## Oryza sativa ndhM (NAD(P)H-quinone oxidoreductase subunit M, chloroplastic)

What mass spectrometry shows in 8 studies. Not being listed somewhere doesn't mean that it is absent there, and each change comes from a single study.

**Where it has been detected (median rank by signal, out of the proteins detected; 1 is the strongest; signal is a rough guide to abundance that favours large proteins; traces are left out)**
  leaf	rank 970 of 4500 (6 studies, 210 to 2100)
  seedling	rank 2000 of 4200 (1 study)
  shoot (Oryza sativa with Rhizoctonia solani)	rank 2700 of 4300 (1 study)
  shoot	rank 2900 of 4300 (1 study)